Mus musculus Arachidonate 12-lipoxygenase, 12R-type (Alox12b)

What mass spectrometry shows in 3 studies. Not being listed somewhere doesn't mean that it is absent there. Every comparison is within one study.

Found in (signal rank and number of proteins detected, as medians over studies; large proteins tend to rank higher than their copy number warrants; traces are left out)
* saliva	no. 410 of 2700 (1 study)
* forepaw	no. 1300 of 3500 (1 study)
* back skin	no. 1300 of 3600 (1 study)

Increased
* imiquimod with vehicle gel vs vehicle gel only — back skin of adult mice — 2.1x (n=6)

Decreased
* cligosiban vs vehicle gel, both with imiquimod — back skin of adult mice — 1.7x (n=6)
* anti-IL-17RA antibody vs vehicle gel, both with imiquimod — back skin of adult mice — 1.6x (n=6)